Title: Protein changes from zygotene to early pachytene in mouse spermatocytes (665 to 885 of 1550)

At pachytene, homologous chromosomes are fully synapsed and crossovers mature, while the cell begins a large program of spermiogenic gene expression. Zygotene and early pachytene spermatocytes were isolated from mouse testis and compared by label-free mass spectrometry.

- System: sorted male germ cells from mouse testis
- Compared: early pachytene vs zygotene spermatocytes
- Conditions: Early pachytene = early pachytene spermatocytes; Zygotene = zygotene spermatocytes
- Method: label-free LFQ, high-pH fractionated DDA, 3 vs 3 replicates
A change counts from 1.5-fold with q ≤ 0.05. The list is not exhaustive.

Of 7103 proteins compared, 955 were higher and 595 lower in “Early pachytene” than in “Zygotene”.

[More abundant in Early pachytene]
- Boll, Protein boule-like  2.4×, 3/3 agree, q=0.004
- Qsox1, Sulfhydryl oxidase 1  2.4×, 3/3 agree, q=0.0003
- Rpl10l, Large ribosomal subunit protein uL16-like  2.4×, 3/3 agree, q=0.003
- Rbks, Ribokinase  2.4×, 3/3 agree, q=0.02
- Fbrs, Probable fibrosin-1  2.4×, 3/3 agree, q=0.003
- Vill, Villin-like protein  2.4×, 3/3 agree, q=0.005
- Gng5, Guanine nucleotide-binding protein G(I)/G(S)/G(O) subunit gamma-5  2.4×, 3/3 agree, q=0.02
- Tkfc, Triokinase/FMN cyclase  2.4×, 3/3 agree, q=7e-06
- Rgs12, Regulator of G-protein signaling 12  2.4×, 3/3 agree, q=0.002
- Rnf138, E3 ubiquitin-protein ligase RNF138  2.4×, 3/3 agree, q=0.03
- Aplp2, Amyloid beta precursor like protein 2  2.4×, 3/3 agree, q=5e-05
- Rabl2, Rab-like protein 2A  2.4×, 3/3 agree, q=0.0008
- Mindy4, Probable ubiquitin carboxyl-terminal hydrolase MINDY-4  2.4×, 3/3 agree, q=0.003
- Enkd1, Enkurin domain-containing protein 1  2.4×, 3/3 agree, q=0.0004
- Brd9, Bromodomain-containing protein 9  2.4×, 3/3 agree, q=0.005
- Ahctf1, Protein ELYS  2.4×, 3/3 agree, q=3e-05
- Tbc1d31, TBC1 domain family member 31  2.4×, 3/3 agree, q=0.001
- Odf2, Outer dense fiber protein 2  2.4×, 3/3 agree, q=0.0004
- Nphp3, Nephrocystin-3  2.4×, 3/3 agree, q=0.002
- Tcp11l2, T-complex protein 11-like protein 2  2.4×, 3/3 agree, q=0.0006
- Kif3a, Kinesin-like protein KIF3A  2.4×, 3/3 agree, q=3e-05
- Hyls1, Centriolar and ciliogenesis-associated protein HYLS1  2.3×, 3/3 agree, q=0.0003
- Nthl1, Endonuclease III-like protein 1  2.3×, 3/3 agree, q=0.006
- Foxk1, Forkhead box protein K1  2.3×, 3/3 agree, q=0.02
- Arhgap19, Rho GTPase-activating protein 19  2.3×, 3/3 agree, q=0.0001
- Lin9, Protein lin-9 homolog  2.3×, 3/3 agree, q=0.0004
- Cspp1, Centrosome and spindle pole associated protein 1  2.3×, 3/3 agree, q=0.003
- Nudt11/Nudt10, Diphosphoinositol polyphosphate phosphohydrolase 3-beta  2.3×, 3/3 agree, q=0.005
- Ntmt1, N-terminal Xaa-Pro-Lys N-methyltransferase 1  2.3×, 3/3 agree, q=0.007
- Pkmyt1, Membrane-associated tyrosine- and threonine-specific cdc2-inhibitory kinase  2.3×, 3/3 agree, q=0.007
- Cby2, Protein chibby homolog 2  2.3×, 3/3 agree, q=0.0001
- Dync2i1, Cytoplasmic dynein 2 intermediate chain 1  2.3×, 3/3 agree, q=4e-05
- Wdr35, WD repeat-containing protein 35  2.3×, 3/3 agree, q=8e-06
- Spint2, Kunitz-type protease inhibitor 2  2.3×, 3/3 agree, q=0.0001
- Rnf212b, E3 ubiquitin-protein ligase RNF212B  2.3×, 3/3 agree, q=0.0004
- Krcc1, Lysine-rich coiled-coil protein 1  2.3×, 3/3 agree, q=0.02
- Drosha, Ribonuclease 3  2.3×, 3/3 agree, q=0.002
- Dync2h1, Cytoplasmic dynein 2 heavy chain 1  2.3×, 3/3 agree, q=8e-06
- Spcs1, Signal peptidase complex subunit 1  2.3×, 3/3 agree, q=2e-05
- Pomt1, Protein O-mannosyl-transferase 1  2.3×, 3/3 agree, q=0.0004
- Kifap3, Kinesin-associated protein 3  2.3×, 3/3 agree, q=0.0003
- As3mt, Arsenite methyltransferase  2.3×, 3/3 agree, q=0.0002
- Trim71, E3 ubiquitin-protein ligase TRIM71  2.3×, 3/3 agree, q=0.01
- Ccdc54, Coiled-coil domain-containing protein 54  2.3×, 3/3 agree, q=0.002
- Kif3b, Kinesin-like protein KIF3B  2.3×, 3/3 agree, q=0.0002
- Fbxo3, F-box only protein 3  2.3×, 3/3 agree, q=2e-05
- Oxsm, 3-oxoacyl-[acyl-carrier-protein] synthase, mitochondrial  2.3×, 3/3 agree, q=0.0002
- Stk36, Serine/threonine-protein kinase 36  2.3×, 3/3 agree, q=0.004
- Uck2, Uridine-cytidine kinase 2  2.3×, 3/3 agree, q=0.01
- Cdnf, Cerebral dopamine neurotrophic factor  2.3×, 3/3 agree, q=0.004
- Per1, Period circadian protein homolog 1  2.3×, 3/3 agree, q=0.02
- Znrf2, E3 ubiquitin-protein ligase ZNRF2  2.3×, 3/3 agree, q=0.0002
- Nfe2l1, Endoplasmic reticulum membrane sensor NFE2L1  2.2×, 3/3 agree, q=0.02
- Ccdc136, Coiled-coil domain-containing protein 136  2.2×, 3/3 agree, q=0.0008
- Dvl2, Segment polarity protein dishevelled homolog DVL-2  2.2×, 3/3 agree, q=0.0001
- Dennd5b, DENN domain-containing protein 5B  2.2×, 3/3 agree, q=0.0007
- Slx4ip, Protein SLX4IP  2.2×, 3/3 agree, q=0.03
- Snx3, Sorting nexin-3  2.2×, 3/3 agree, q=3e-05
- Arid2, AT-rich interactive domain-containing protein 2  2.2×, 3/3 agree, q=7e-05
- Tmem115, Transmembrane protein 115  2.2×, 3/3 agree, q=0.03
- Casp3, Caspase-3  2.2×, 3/3 agree, q=0.001
- Rab11fip2, Rab11 family-interacting protein 2  2.2×, 3/3 agree, q=6e-05
- Gfm1, Elongation factor G, mitochondrial  2.2×, 3/3 agree, q=2e-05
- Cstf2t, Cleavage stimulation factor subunit 2 tau variant  2.2×, 3/3 agree, q=2e-05
- Ptpmt1, Phosphatidylglycerophosphatase and protein-tyrosine phosphatase 1  2.2×, 3/3 agree, q=0.0002
- Sqstm1, Sequestosome-1  2.2×, 3/3 agree, q=0.0001
- Pld6, Mitochondrial cardiolipin hydrolase  2.2×, 3/3 agree, q=0.0001
- Tcea2, Transcription elongation factor A protein 2  2.2×, 3/3 agree, q=0.001
- Usp4, Ubiquitin carboxyl-terminal hydrolase 4  2.2×, 3/3 agree, q=2e-05
- Degs1, Sphingolipid delta(4)-desaturase DES1  2.2×, 3/3 agree, q=0.004
- Scamp1, Secretory carrier-associated membrane protein 1  2.2×, 3/3 agree, q=0.0002
- Ccdc77, Coiled-coil domain-containing protein 77  2.2×, 3/3 agree, q=0.0003
- Knl1, Outer kinetochore KNL1 complex subunit KNL1  2.2×, 3/3 agree, q=6e-05
- Slc33a1, Acetyl-coenzyme A transporter 1  2.2×, 3/3 agree, q=0.0009
- Mesd, LRP chaperone MESD  2.2×, 3/3 agree, q=3e-05
- Phip, PH-interacting protein  2.2×, 3/3 agree, q=0.02
- Glcci1, Glucocorticoid-induced transcript 1 protein  2.2×, 3/3 agree, q=0.007
- Hmgb4, High mobility group protein B4  2.2×, 3/3 agree, q=0.02
- Snapc3, snRNA-activating protein complex subunit 3  2.2×, 2/2 agree, q=0.03
- Dmrtb1, Doublesex- and mab-3-related transcription factor B1  2.2×, 3/3 agree, q=0.05
- Cluap1, Clusterin-associated protein 1  2.2×, 3/3 agree, q=0.0002
- Klhl9, Kelch-like protein 9  2.2×, 3/3 agree, q=0.003
- Hars2, Histidine--tRNA ligase, mitochondrial  2.2×, 3/3 agree, q=0.0002
- Morf4l1, Mortality factor 4-like protein 1  2.2×, 3/3 agree, q=6e-05
- Dag1, Dystroglycan 1  2.2×, 3/3 agree, q=0.003
- Phf20, PHD finger protein 20  2.2×, 3/3 agree, q=0.002
- Flywch1, FLYWCH-type zinc finger-containing protein 1  2.2×, 3/3 agree, q=0.03
- Hspa1l, Heat shock 70 kDa protein 1-like  2.2×, 3/3 agree, q=0.0002
- Ift27, Intraflagellar transport protein 27 homolog  2.2×, 3/3 agree, q=0.003
- Sqor, Sulfide:quinone oxidoreductase, mitochondrial  2.2×, 2/2 agree, q=0.02
- Alg11, GDP-Man:Man(3)GlcNAc(2)-PP-Dol alpha-1,2-mannosyltransferase  2.2×, 3/3 agree, q=0.01
- Wdr54, WD repeat-containing protein 54  2.2×, 3/3 agree, q=0.0005
- Ndufs8, NADH dehydrogenase [ubiquinone] iron-sulfur protein 8, mitochondrial  2.1×, 3/3 agree, q=0.0008
- Znf281, Zinc finger protein 281  2.1×, 3/3 agree, q=5e-05
- Med7, Mediator of RNA polymerase II transcription subunit 7  2.1×, 3/3 agree, q=0.004
- Ext2, Exostosin-2  2.1×, 3/3 agree, q=0.008
- Mybl1, Myb-related protein A  2.1×, 3/3 agree, q=0.004
- Adam32, Disintegrin and metalloproteinase domain-containing protein 32  2.1×, 3/3 agree, q=0.03
- Fam216a, Protein FAM216A  2.1×, 3/3 agree, q=0.02
- Chd1, Chromodomain-helicase-DNA-binding protein 1  2.1×, 3/3 agree, q=0.0003
- Rab18, Ras-related protein Rab-18  2.1×, 3/3 agree, q=1e-05
- Lclat1, Lysocardiolipin acyltransferase 1  2.1×, 3/3 agree, q=3e-05
- Mrgbp, MRG/MORF4L-binding protein  2.1×, 3/3 agree, q=5e-05
- Tbc1d12, TBC1 domain family member 12  2.1×, 3/3 agree, q=0.006
- Ubl5, Ubiquitin-like protein 5  2.1×, 3/3 agree, q=0.0006
- Agtrap, Type-1 angiotensin II receptor-associated protein  2.1×, 3/3 agree, q=0.005
- Spart, Spartin  2.1×, 3/3 agree, q=0.0001
- Rpl22l1, Ribosomal protein eL22-like 1  2.1×, 3/3 agree, q=0.009
- Cfap298, Cilia- and flagella-associated protein 298  2.1×, 3/3 agree, q=0.005
- Ptma, Prothymosin alpha  2.1×, 3/3 agree, q=0.008
- Hspa2, Heat shock-related 70 kDa protein 2  2.1×, 3/3 agree, q=4e-05

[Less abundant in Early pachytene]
- Dmrta1/Dmrta2, Doublesex- and mab-3-related transcription factor A1  1.8×, 2/2 agree, q=0.04
- Sh3bgrl2, SH3 domain-binding glutamic acid-rich-like protein 2  1.8×, 3/3 agree, q=0.0004
- Tubb5, Tubulin beta-5 chain  1.8×, 3/3 agree, q=0.0003
- Ctnnd2, Catenin delta-2  1.8×, 3/3 agree, q=0.01
- Rpap2, Putative RNA polymerase II subunit B1 CTD phosphatase Rpap2  1.8×, 3/3 agree, q=0.003
- Jup, Junction plakoglobin  1.8×, 3/3 agree, q=0.003
- Dlg3, Disks large homolog 3  1.8×, 3/3 agree, q=0.005
- Tipin, TIMELESS-interacting protein  1.8×, 3/3 agree, q=0.001
- Baiap2, BAR/IMD domain-containing adapter protein 2  1.8×, 3/3 agree, q=0.0001
- Gpn1, GPN-loop GTPase 1  1.8×, 3/3 agree, q=0.003
- Bet1, BET1 homolog  1.8×, 3/3 agree, q=0.0008
- Pawr, PRKC apoptosis WT1 regulator protein  1.8×, 3/3 agree, q=0.001
- Slc12a7, Solute carrier family 12 member 7  1.8×, 3/3 agree, q=0.003
- Pola1, DNA polymerase alpha catalytic subunit  1.8×, 3/3 agree, q=0.004
- Agfg2, Arf-GAP domain and FG repeat-containing protein 2  1.8×, 3/3 agree, q=0.0004
- Stau2, Double-stranded RNA-binding protein Staufen homolog 2  1.8×, 3/3 agree, q=0.004
- Atad2, ATPase family AAA domain-containing protein 2  1.8×, 3/3 agree, q=2e-05
- Lpcat4, Lysophospholipid acyltransferase LPCAT4  1.8×, 3/3 agree, q=0.002
- Kdm2a, Lysine-specific demethylase 2A  1.8×, 3/3 agree, q=0.0002
- Arl14epl, ARL14 effector protein-like  1.8×, 2/2 agree, q=0.005
- Mapkapk5, MAP kinase-activated protein kinase 5  1.8×, 3/3 agree, q=0.001
- Sdk1, Protein sidekick-1  1.8×, 3/3 agree, q=0.03
- Trerf1, Transcriptional-regulating factor 1  1.8×, 3/3 agree, q=0.001
- Gcfc2, Intron Large complex component GCFC2  1.8×, 3/3 agree, q=0.003
- Elavl2, ELAV-like protein 2  1.8×, 3/3 agree, q=6e-05
- Rel, Proto-oncogene c-Rel  1.8×, 3/3 agree, q=0.0006
- Rtf2, Replication termination factor 2  1.8×, 3/3 agree, q=0.006
- Sap25, Histone deacetylase complex subunit SAP25  1.8×, 3/3 agree, q=0.004
- Rrm1, Ribonucleoside-diphosphate reductase large subunit  1.8×, 3/3 agree, q=2e-05
- Ago1, Protein argonaute-1  1.8×, 3/3 agree, q=0.005
- Bid, BH3-interacting domain death agonist  1.8×, 3/3 agree, q=0.0006
- Sec14l2, SEC14-like protein 2  1.8×, 3/3 agree, q=0.01
- Fbxl19, F-box/LRR-repeat protein 19  1.8×, 3/3 agree, q=0.03
- Atg13, Autophagy-related protein 13  1.8×, 3/3 agree, q=0.02
- Dapk2, Death-associated protein kinase 2  1.8×, 3/3 agree, q=0.02
- Agpat5, 1-acyl-sn-glycerol-3-phosphate acyltransferase epsilon  1.8×, 3/3 agree, q=0.0007
- Gpatch11, G patch domain-containing protein 11  1.8×, 3/3 agree, q=0.0003
- Mzt1, Mitotic-spindle organizing protein 1  1.8×, 3/3 agree, q=0.02
- Ubtf, Nucleolar transcription factor 1  1.8×, 3/3 agree, q=0.0008
- Chtf8, Chromosome transmission fidelity protein 8 homolog  1.8×, 3/3 agree, q=0.02
- Baiap2l1, BAR/IMD domain-containing adapter protein 2-like 1  1.8×, 3/3 agree, q=0.01
- Eif5a2, Eukaryotic translation initiation factor 5A-2  1.8×, 3/3 agree, q=0.005
- Hemk2, Methyltransferase HEMK2  1.8×, 3/3 agree, q=0.02
- Asnsd1, Asparagine synthetase domain-containing protein 1  1.8×, 3/3 agree, q=0.05
- Gk5, Glycerol kinase 5  1.8×, 3/3 agree, q=0.004
- Q9CRW3, UPF0538 protein C2orf76 homolog  1.8×, 3/3 agree, q=0.007
- Trmt2a, tRNA (uracil-5-)-methyltransferase homolog A  1.8×, 3/3 agree, q=0.001
- Mettl5, rRNA N(6)-adenosine-methyltransferase METTL5  1.8×, 3/3 agree, q=0.004
- Ptk2b, Protein-tyrosine kinase 2-beta  1.8×, 3/3 agree, q=0.009
- Dcaf6, DDB1- and CUL4-associated factor 6  1.8×, 3/3 agree, q=0.0004
- Tmem109, Voltage-gated monoatomic cation channel TMEM109  1.7×, 2/2 agree, q=0.03
- Gga3, ADP-ribosylation factor-binding protein GGA3  1.7×, 3/3 agree, q=0.0006
- Phka1, Phosphorylase b kinase regulatory subunit alpha, skeletal muscle isoform  1.7×, 3/3 agree, q=0.01
- Nudt17, m7GpppN-mRNA hydrolase NUDT17  1.7×, 3/3 agree, q=0.003
- Pls1, Plastin-1  1.7×, 3/3 agree, q=0.04
- Alg13, UDP-N-acetylglucosamine transferase subunit ALG13  1.7×, 3/3 agree, q=0.02
- Zcwpw1, Zinc finger CW-type PWWP domain protein 1  1.7×, 3/3 agree, q=2e-05
- Ppp4r4, Serine/threonine-protein phosphatase 4 regulatory subunit 4  1.7×, 3/3 agree, q=0.0004
- Kdm5a, Lysine-specific demethylase 5A  1.7×, 3/3 agree, q=0.0001
- Nol12, Nucleolar protein 12  1.7×, 3/3 agree, q=0.004
- Pak2, Serine/threonine-protein kinase PAK 2  1.7×, 3/3 agree, q=0.0002
- Syngr1, Synaptogyrin-1  1.7×, 3/3 agree, q=0.001
- Sptlc1, Serine palmitoyltransferase 1  1.7×, 3/3 agree, q=0.0003
- Dimt1, Dimethyladenosine transferase  1.7×, 3/3 agree, q=0.0001
- Rpf1, Ribosome production factor 1  1.7×, 3/3 agree, q=0.05
- Shpk, Sedoheptulokinase  1.7×, 3/3 agree, q=0.009
- Inip, SOSS complex subunit C  1.7×, 3/3 agree, q=0.007
- Dhx40, Probable ATP-dependent RNA helicase DHX40  1.7×, 3/3 agree, q=4e-05
- Trpm7, Transient receptor potential cation channel subfamily M member 7  1.7×, 3/3 agree, q=0.004
- Elmo1, Engulfment and cell motility protein 1  1.7×, 3/3 agree, q=0.02
- Myo1b, Unconventional myosin-Ib  1.7×, 3/3 agree, q=0.0003
- Abi2, Abl interactor 2  1.7×, 3/3 agree, q=0.002
- Phyhipl, Phytanoyl-CoA hydroxylase-interacting protein-like  1.7×, 3/3 agree, q=8e-05
- Pum3, Pumilio homolog 3  1.7×, 3/3 agree, q=3e-05
- Med12, Mediator of RNA polymerase II transcription subunit 12  1.7×, 3/3 agree, q=0.005
- Siva1, Apoptosis regulatory protein Siva  1.7×, 2/2 agree, q=0.009
- Klhl15, Kelch-like protein 15  1.7×, 3/3 agree, q=0.002
- Noa1, Nitric oxide-associated protein 1  1.7×, 3/3 agree, q=0.001
- Gcsh, Glycine cleavage system H protein, mitochondrial  1.7×, 3/3 agree, q=0.0001
- M1ap, Meiosis 1 arrest protein  1.7×, 3/3 agree, q=7e-05
- Katna1, Katanin p60 ATPase-containing subunit A1  1.7×, 3/3 agree, q=0.0007
- Kif23, Kinesin-like protein KIF23  1.7×, 3/3 agree, q=8e-05
- Baz1a, Bromodomain adjacent to zinc finger domain protein 1A  1.7×, 3/3 agree, q=4e-05
- Setdb2, Histone-lysine N-methyltransferase SETDB2  1.7×, 3/3 agree, q=0.02
- Arhgap12, Rho GTPase-activating protein 12  1.7×, 3/3 agree, q=0.03
- Maco1, Macoilin  1.7×, 3/3 agree, q=0.0001
- Gosr2, Golgi SNAP receptor complex member 2  1.7×, 3/3 agree, q=0.002
- Snx12, Sorting nexin-12  1.7×, 3/3 agree, q=0.0004
- Glg1, Golgi apparatus protein 1  1.7×, 3/3 agree, q=5e-05
- Gpkow, G-patch domain and KOW motifs-containing protein  1.7×, 3/3 agree, q=0.0003
- Luzp1, Leucine zipper protein 1  1.7×, 3/3 agree, q=0.001
- Kptn, KICSTOR complex protein kaptin  1.7×, 3/3 agree, q=0.01
- Pik3c2a, Phosphatidylinositol 4-phosphate 3-kinase C2 domain-containing subunit alpha  1.7×, 3/3 agree, q=4e-05
- Mis18bp1, Mis18-binding protein 1  1.7×, 3/3 agree, q=0.005
- Camk1, Calcium/calmodulin-dependent protein kinase type 1  1.7×, 3/3 agree, q=0.05
- Tacc2, Transforming acidic coiled-coil-containing protein 2  1.7×, 3/3 agree, q=0.04
- Txnl4b, Thioredoxin-like protein 4B  1.7×, 3/3 agree, q=0.02
- Aifm3, Apoptosis-inducing factor 3  1.7×, 2/2 agree, q=0.01
- Hip1, Huntingtin-interacting protein 1  1.7×, 3/3 agree, q=0.006
- Ptk2, Focal adhesion kinase 1  1.7×, 3/3 agree, q=3e-05
- Hlcs, Biotin--protein ligase  1.7×, 3/3 agree, q=0.005
- Ccdc6, Coiled-coil domain-containing protein 6  1.7×, 3/3 agree, q=0.0004
- Nkap, NF-kappa-B-activating protein  1.7×, 3/3 agree, q=0.001
- Tbce, Tubulin-specific chaperone E  1.7×, 3/3 agree, q=0.0003
- Hook3, Protein Hook homolog 3  1.7×, 3/3 agree, q=0.001
- Nptn, Neuroplastin  1.7×, 3/3 agree, q=0.0004
- Esyt2, Extended synaptotagmin-2  1.7×, 3/3 agree, q=0.001
- Dnajc9, DnaJ homolog subfamily C member 9  1.7×, 3/3 agree, q=6e-05
- Ago4, Protein argonaute-4  1.7×, 3/3 agree, q=0.03
- Foxj3, Forkhead box protein J3  1.7×, 3/3 agree, q=0.009